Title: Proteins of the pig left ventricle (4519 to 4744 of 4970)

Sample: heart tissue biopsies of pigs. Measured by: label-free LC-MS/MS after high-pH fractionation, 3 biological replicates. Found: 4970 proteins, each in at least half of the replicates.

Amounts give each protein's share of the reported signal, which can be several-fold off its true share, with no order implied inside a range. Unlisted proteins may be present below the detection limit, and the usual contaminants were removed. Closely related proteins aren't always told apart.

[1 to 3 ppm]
{"Gene": "ABHD4", "Name": "abhydrolase domain containing 4"}
{"Gene": "ABL1", "Name": "ABL proto-oncogene 1, non-receptor tyrosine kinase"}
{"Gene": "ADAM17", "Name": ""}
{"Gene": "ADAMTSL4", "Name": "ADAMTS-like 4"}
{"Gene": "ADGRL4", "Name": "EGF, latrophilin and seven transmembrane domain containing 1"}
{"Gene": "AGAP3", "Name": "ArfGAP with GTPase domain, ankyrin repeat and PH domain 3"}
{"Gene": "AKR1CL1", "Name": "Aldo-keto reductase"}
{"Gene": "ALG13", "Name": "ALG13, UDP-N-acetylglucosaminyltransferase subunit"}
{"Gene": "ALG5", "Name": ""}
{"Gene": "ALOX5", "Name": "arachidonate 5-lipoxygenase"}
{"Gene": "ARAP3", "Name": "ArfGAP with RhoGAP domain, ankyrin repeat and PH domain 3"}
{"Gene": "ARID4B", "Name": "AT rich interactive domain 4B (RBP1-like)"}
{"Gene": "ATG2B", "Name": "Sus scrofa ATG2 autophagy related 2 homolog B (S. cerevisiae) (ATG2B), mRNA."}
{"Gene": "ATG9A", "Name": "autophagy related 9A"}
{"Gene": "ATP2C1", "Name": "ATPase, Ca++ transporting, type 2C, member 1"}
{"Gene": "BCAR1", "Name": "breast cancer anti-estrogen resistance 1"}
{"Gene": "BLOC1S2", "Name": "biogenesis of lysosomal organelles complex-1, subunit 2"}
{"Gene": "BMP2K", "Name": "BMP2 inducible kinase"}
{"Gene": "BNIP3L", "Name": "BCL2/adenovirus E1B 19kDa interacting protein 3-like"}
{"Gene": "BSCL2", "Name": "Sus scrofa Berardinelli-Seip congenital lipodystrophy 2 (seipin) (BSCL2), mRNA."}
{"Gene": "BTBD1", "Name": "BTB (POZ) domain containing 1"}
{"Gene": "CAMSAP1", "Name": "calmodulin regulated spectrin-associated protein 1"}
{"Gene": "CAPN5", "Name": "calpain 5"}
{"Gene": "CAPN7", "Name": "Sus scrofa calpain 7 (CAPN7), mRNA."}
{"Gene": "CCDC85A", "Name": "coiled-coil domain containing 85A"}
{"Gene": "CCDC9", "Name": "coiled-coil domain containing 9"}
{"Gene": "CD63", "Name": "CD63 molecule"}
{"Gene": "CD68", "Name": "Uncharacterized protein"}
{"Gene": "CDK5RAP1", "Name": "CDK5 regulatory subunit associated protein 1"}
{"Gene": "CERS2", "Name": "ceramide synthase 2"}
{"Gene": "COMMD4", "Name": "COMM domain containing 4"}
{"Gene": "CORIN", "Name": "corin, serine peptidase"}
{"Gene": "CPSF3", "Name": "cleavage and polyadenylation specific factor 3, 73kDa"}
{"Gene": "CRELD2", "Name": "cysteine-rich with EGF-like domains 2"}
{"Gene": "DDHD1", "Name": "DDHD domain containing 1"}
{"Gene": "DENND1A", "Name": ""}
{"Gene": "DGKH", "Name": "diacylglycerol kinase, eta"}
{"Gene": "DHRS1", "Name": "dehydrogenase/reductase (SDR family) member 1"}
{"Gene": "DNAJB12", "Name": "DnaJ (Hsp40) homolog, subfamily B, member 12"}
{"Gene": "DNAJC17", "Name": "DnaJ (Hsp40) homolog, subfamily C, member 17"}
{"Gene": "DOK7", "Name": "Uncharacterized protein"}
{"Gene": "DVL1", "Name": "dishevelled segment polarity protein 1"}
{"Gene": "EIF2C3", "Name": "argonaute RISC catalytic component 3"}
{"Gene": "ELMO2", "Name": "engulfment and cell motility 2"}
{"Gene": "ENSSSCG00000001054", "Name": "glucose-fructose oxidoreductase domain containing 1"}
{"Gene": "ENSSSCG00000002505", "Name": "poly(A) polymerase alpha"}
{"Gene": "ENSSSCG00000002545", "Name": "zinc finger, FYVE domain containing 21"}
{"Gene": "ENSSSCG00000002758", "Name": "peptide deformylase (mitochondrial)"}
{"Gene": "ENSSSCG00000002853", "Name": "chromosome 19 open reading frame 12"}
{"Gene": "ENSSSCG00000006024", "Name": "estrogen receptor binding site associated, antigen, 9"}
{"Gene": "ENSSSCG00000006650", "Name": "golgi phosphoprotein 3-like"}
{"Gene": "ENSSSCG00000006996", "Name": ""}
{"Gene": "ENSSSCG00000008211", "Name": "threonine synthase-like 2 (S. cerevisiae)"}
{"Gene": "ENSSSCG00000010684", "Name": "regulator of G-protein signaling 10"}
{"Gene": "ENSSSCG00000010757", "Name": "early B-cell factor 3"}
{"Gene": "ENSSSCG00000012102", "Name": ""}
{"Gene": "ENSSSCG00000012839", "Name": "Uncharacterized protein"}
{"Gene": "ENSSSCG00000014188", "Name": "ephrin-A5"}
{"Gene": "ENSSSCG00000014191", "Name": ""}
{"Gene": "ENSSSCG00000015104", "Name": "trafficking protein particle complex 4"}
{"Gene": "ENSSSCG00000016962", "Name": "Uncharacterized protein"}
{"Gene": "ENSSSCG00000016984", "Name": "NK2 homeobox 5"}
{"Gene": "ENSSSCG00000017639", "Name": "suppressor of Ty 4 homolog 1 (S. cerevisiae)"}
{"Gene": "ENSSSCG00000020903", "Name": "nudix (nucleoside diphosphate linked moiety X)-type motif 4"}
{"Gene": "ENSSSCG00000021102", "Name": "macrophage erythroblast attacher"}
{"Gene": "ENSSSCG00000021112", "Name": "Uncharacterized protein"}
{"Gene": "ENSSSCG00000021199", "Name": "Uncharacterized protein"}
{"Gene": "ENSSSCG00000021575", "Name": "low density lipoprotein receptor-related protein 5-like"}
{"Gene": "ENSSSCG00000021642", "Name": "GID complex subunit 8"}
{"Gene": "ENSSSCG00000021725", "Name": ""}
{"Gene": "ENSSSCG00000022438", "Name": "Uncharacterized protein"}
{"Gene": "ENSSSCG00000022590", "Name": "G protein-coupled receptor, class C, group 5, member C"}
{"Gene": "ENSSSCG00000022852", "Name": "Uncharacterized protein"}
{"Gene": "ENSSSCG00000022996", "Name": "Uncharacterized protein"}
{"Gene": "ENSSSCG00000023047", "Name": "Uncharacterized protein"}
{"Gene": "ENSSSCG00000023109", "Name": "guanine nucleotide binding protein-like 2 (nucleolar)"}
{"Gene": "ENSSSCG00000024465", "Name": "Uncharacterized protein"}
{"Gene": "ENSSSCG00000024753", "Name": "zinc finger, CCCH-type with G patch domain"}
{"Gene": "ENSSSCG00000025310", "Name": "transmembrane protein 199"}
{"Gene": "ENSSSCG00000025325", "Name": "Uncharacterized protein"}
{"Gene": "ENSSSCG00000025899", "Name": "Uncharacterized protein"}
{"Gene": "ENSSSCG00000025905", "Name": "family with sequence similarity 103, member A1"}
{"Gene": "ENSSSCG00000025972", "Name": "N-terminal asparagine amidase"}
{"Gene": "ENSSSCG00000026023", "Name": "Uncharacterized protein"}
{"Gene": "ENSSSCG00000026218", "Name": "factor interacting with PAPOLA and CPSF1"}
{"Gene": "ENSSSCG00000026220", "Name": "coiled-coil domain containing 8"}
{"Gene": "ENSSSCG00000026482", "Name": "Uncharacterized protein"}
{"Gene": "ENSSSCG00000026876", "Name": "abhydrolase domain containing 12"}
{"Gene": "ENSSSCG00000027281", "Name": "Uncharacterized protein"}
{"Gene": "ENSSSCG00000027815", "Name": "Uncharacterized protein"}
{"Gene": "ENSSSCG00000028236", "Name": "Uncharacterized protein"}
{"Gene": "ENSSSCG00000028413", "Name": "tetratricopeptide repeat domain 9C"}
{"Gene": "ENSSSCG00000028993", "Name": "Uncharacterized protein"}
{"Gene": "ENSSSCG00000029051", "Name": ""}
{"Gene": "ENSSSCG00000029076", "Name": "Uncharacterized protein"}
{"Gene": "ENSSSCG00000029402", "Name": "zinc finger protein 326"}
{"Gene": "ENSSSCG00000029712", "Name": "Uncharacterized protein"}
{"Gene": "ENSSSCG00000029922", "Name": "Nucleolar GTP-binding protein 1"}
{"Gene": "ENSSSCG00000030054", "Name": ""}
{"Gene": "ENSSSCG00000030353", "Name": "nudE neurodevelopment protein 1"}
{"Gene": "ERBIN", "Name": "Uncharacterized protein"}
{"Gene": "ESRRA", "Name": "estrogen-related receptor alpha"}
{"Gene": "EXOC6", "Name": "exocyst complex component 6"}
{"Gene": "EXOSC2", "Name": "exosome component 2"}
{"Gene": "FBLL1", "Name": "fibrillarin-like 1"}
{"Gene": "FBXL4", "Name": "Sus scrofa F-box and leucine-rich repeat protein 4 (FBXL4), mRNA."}
{"Gene": "FCER1G", "Name": "Sus scrofa Fc fragment of IgE, high affinity I, receptor for"}
{"Gene": "FUK", "Name": "fucokinase"}
{"Gene": "FUT11", "Name": "fucosyltransferase 11 (alpha (1,3) fucosyltransferase)"}
{"Gene": "GCHFR", "Name": "GTP cyclohydrolase I feedback regulator"}
{"Gene": "GGACT", "Name": "gamma-glutamylamine cyclotransferase"}
{"Gene": "GNA14", "Name": "Sus scrofa guanine nucleotide binding protein (G protein), alpha 14 (GNA14), mRNA."}
{"Gene": "GNB3", "Name": "guanine nucleotide binding protein (G protein), beta polypeptide 3"}
{"Gene": "GPAA1", "Name": "Uncharacterized protein"}
{"Gene": "GPR116", "Name": "G protein-coupled receptor 116"}
{"Gene": "GRIP2", "Name": "glutamate receptor interacting protein 2"}
{"Gene": "GSTA4", "Name": "glutathione S-transferase alpha 4"}
{"Gene": "GTF3C3", "Name": "general transcription factor IIIC, polypeptide 3, 102kDa"}
{"Gene": "GUCY1B3", "Name": "guanylate cyclase 1, soluble, beta 3"}
{"Gene": "HAPLN1", "Name": "hyaluronan and proteoglycan link protein 1"}
{"Gene": "HBZ", "Name": "hemoglobin, zeta"}
{"Gene": "HDAC7", "Name": "histone deacetylase 7"}
{"Gene": "HMGN3", "Name": "high mobility group nucleosomal binding domain 3"}
{"Gene": "IGHMBP2", "Name": "immunoglobulin mu binding protein 2"}
{"Gene": "IMPA2", "Name": "inositol(myo)-1(or 4)-monophosphatase 2"}
{"Gene": "INA", "Name": "internexin neuronal intermediate filament protein, alpha"}
{"Gene": "INIP", "Name": "INTS3 and NABP interacting protein"}
{"Gene": "INSR", "Name": "insulin receptor"}
{"Gene": "ISLR", "Name": "Uncharacterized protein"}
{"Gene": "ITGAM", "Name": "integrin, alpha M (complement component 3 receptor 3 subunit)"}
{"Gene": "KIAA1671", "Name": ""}
{"Gene": "KIF3A", "Name": "kinesin family member 3A"}
{"Gene": "LSS", "Name": "lanosterol synthase (2,3-oxidosqualene-lanosterol cyclase)"}
{"Gene": "LYN", "Name": "LYN proto-oncogene, Src family tyrosine kinase"}
{"Gene": "MCM4", "Name": "minichromosome maintenance complex component 4"}
{"Gene": "MIOS", "Name": "Sus scrofa missing oocyte, meiosis regulator, homolog (Drosophila) (MIOS), mRNA."}
{"Gene": "MMP2", "Name": "matrix metallopeptidase 2 (gelatinase A, 72kDa gelatinase, 72kDa type IV collagenase)"}
{"Gene": "MORC2", "Name": "MORC family CW-type zinc finger 2"}
{"Gene": "MSH6", "Name": "Uncharacterized protein"}
{"Gene": "MTMR1", "Name": "myotubularin related protein 1"}
{"Gene": "MUM1", "Name": "melanoma associated antigen (mutated) 1"}
{"Gene": "MYBPC1", "Name": "myosin binding protein C, slow type"}
{"Gene": "NARS2", "Name": "asparaginyl-tRNA synthetase 2, mitochondrial (putative)"}
{"Gene": "NAT10", "Name": "N-acetyltransferase 10 (GCN5-related)"}
{"Gene": "NEO1", "Name": "neogenin 1"}
{"Gene": "NF2", "Name": "neurofibromin 2 (merlin)"}
{"Gene": "NLE1", "Name": "notchless homolog 1 (Drosophila)"}
{"Gene": "NSUN6", "Name": "Uncharacterized protein"}
{"Gene": "NUDT14", "Name": "Uncharacterized protein"}
{"Gene": "NUP85", "Name": "nucleoporin 85kDa"}
{"Gene": "NXF1", "Name": "nuclear RNA export factor 1"}
{"Gene": "OGFOD2", "Name": "2-oxoglutarate and iron-dependent oxygenase domain containing 2"}
{"Gene": "P3H4", "Name": "leprecan-like 4"}
{"Gene": "PAG1", "Name": "phosphoprotein membrane anchor with glycosphingolipid microdomains 1"}
{"Gene": "PARP9", "Name": "poly (ADP-ribose) polymerase family, member 9"}
{"Gene": "PCID2", "Name": "PCI domain containing 2"}
{"Gene": "PDE6D", "Name": "phosphodiesterase 6D, cGMP-specific, rod, delta"}
{"Gene": "PICK1", "Name": "protein interacting with PRKCA 1"}
{"Gene": "PLCB1", "Name": "Uncharacterized protein"}
{"Gene": "PLCG2", "Name": "Uncharacterized protein"}
{"Gene": "PLD4", "Name": "phospholipase D family, member 4"}
{"Gene": "PLIN5", "Name": "perilipin 5"}
{"Gene": "PPP1R1A", "Name": "Uncharacterized protein"}
{"Gene": "PPP4R3A", "Name": "SMEK homolog 1, suppressor of mek1 (Dictyostelium)"}
{"Gene": "PRKAG2", "Name": "protein kinase, AMP-activated, gamma 2 non-catalytic subunit"}
{"Gene": "PRKD2", "Name": "protein kinase D2"}
{"Gene": "PTPRU", "Name": "protein tyrosine phosphatase, receptor type, U"}
{"Gene": "RANBP9", "Name": "RAN binding protein 9"}
{"Gene": "RBMS2", "Name": "RNA binding motif, single stranded interacting protein 2"}
{"Gene": "RBPJ", "Name": "Recombining binding protein suppressor of hairless"}
{"Gene": "RCC1L", "Name": "Williams-Beuren syndrome chromosome region 16"}
{"Gene": "RHOQ", "Name": "Uncharacterized protein"}
{"Gene": "RIN3", "Name": "Uncharacterized protein"}
{"Gene": "RMDN3", "Name": "regulator of microtubule dynamics 3"}
{"Gene": "RNF5", "Name": "Sus scrofa ring finger protein 5 (RNF5), mRNA."}
{"Gene": "RPUSD3", "Name": "RNA pseudouridylate synthase domain containing 3"}
{"Gene": "RRP8", "Name": "ribosomal RNA processing 8, methyltransferase, homolog (yeast)"}
{"Gene": "RSAD2", "Name": "Sus scrofa inflammatory response protein 6 (IRG6), mRNA."}
{"Gene": "RXRG", "Name": "Sus scrofa retinoid X receptor, gamma (RXRG), mRNA."}
{"Gene": "SBF1", "Name": "SET binding factor 1"}
{"Gene": "SCAPER", "Name": "S-phase cyclin A-associated protein in the ER"}
{"Gene": "SDE2", "Name": "SDE2 telomere maintenance homolog (S. pombe)"}
{"Gene": "SEC11A", "Name": "SEC11 homolog A (S. cerevisiae)"}
{"Gene": "SEC61A1", "Name": "Sus scrofa Sec61 alpha 1 subunit (S. cerevisiae) (SEC61A1), mRNA."}
{"Gene": "SELENOM", "Name": "selenoprotein M"}
{"Gene": "SH3BP5L", "Name": "SH3-binding domain protein 5-like"}
{"Gene": "SIKE1", "Name": "suppressor of IKBKE 1"}
{"Gene": "SIRT4", "Name": "sirtuin 4"}
{"Gene": "SLC22A3", "Name": "solute carrier family 22 (organic cation transporter), member 3"}
{"Gene": "SLC2A1", "Name": ""}
{"Gene": "SLC4A3", "Name": "solute carrier family 4 (anion exchanger), member 3"}
{"Gene": "SLU7", "Name": "SLU7 splicing factor homolog (S. cerevisiae)"}
{"Gene": "SMPD2", "Name": "sphingomyelin phosphodiesterase 2, neutral membrane (neutral sphingomyelinase)"}
{"Gene": "SNUPN", "Name": "snurportin 1"}
{"Gene": "SS18", "Name": "synovial sarcoma translocation, chromosome 18"}
{"Gene": "STARD10", "Name": "StAR-related lipid transfer (START) domain containing 10"}
{"Gene": "STRADB", "Name": "Uncharacterized protein"}
{"Gene": "STXBP4", "Name": "Uncharacterized protein"}
{"Gene": "SULT1A3", "Name": "Uncharacterized protein"}
{"Gene": "SYN2", "Name": "synapsin II"}
{"Gene": "SYNC", "Name": "syncoilin, intermediate filament protein"}
{"Gene": "TAB2", "Name": "TGF-beta activated kinase 1/MAP3K7 binding protein 2"}
{"Gene": "TAK1a", "Name": "mitogen-activated protein kinase kinase kinase 7"}
{"Gene": "TDRKH", "Name": "tudor and KH domain containing"}
{"Gene": "TEK", "Name": "TEK tyrosine kinase, endothelial"}
{"Gene": "TERF2IP", "Name": "telomeric repeat binding factor 2, interacting protein"}
{"Gene": "TM9SF1", "Name": "Uncharacterized protein"}
{"Gene": "TMCO6", "Name": "transmembrane and coiled-coil domains 6"}
{"Gene": "TMEM141", "Name": "transmembrane protein 141"}
{"Gene": "TOM1L1", "Name": "target of myb1 (chicken)-like 1"}
{"Gene": "TOMM7", "Name": "Mitochondrial import receptor subunit TOM7 homolog"}
{"Gene": "TOR1B", "Name": "Uncharacterized protein"}
{"Gene": "TRAPPC8", "Name": "Uncharacterized protein"}
{"Gene": "TRIO", "Name": "Uncharacterized protein"}
{"Gene": "TTC4", "Name": "tetratricopeptide repeat domain 4"}
{"Gene": "USP11", "Name": "ubiquitin specific peptidase 11"}
{"Gene": "USP48", "Name": "ubiquitin specific peptidase 48"}
{"Gene": "VPS53", "Name": "vacuolar protein sorting 53 homolog (S. cerevisiae)"}
{"Gene": "WDR12", "Name": "WD repeat domain 12"}
{"Gene": "WIPI2", "Name": "Sus scrofa WD repeat domain, phosphoinositide interacting 2 (WIPI2), mRNA."}
{"Gene": "WIZ", "Name": "widely interspaced zinc finger motifs"}
{"Gene": "YIPF5", "Name": "protein YIPF5"}
{"Gene": "ZBTB8OS", "Name": "zinc finger and BTB domain containing 8 opposite strand"}
{"Gene": "ZNF148", "Name": "Uncharacterized protein"}
{"Gene": "ZNF24", "Name": "zinc finger protein 24"}
{"Gene": "ZNF511", "Name": "zinc finger protein 511"}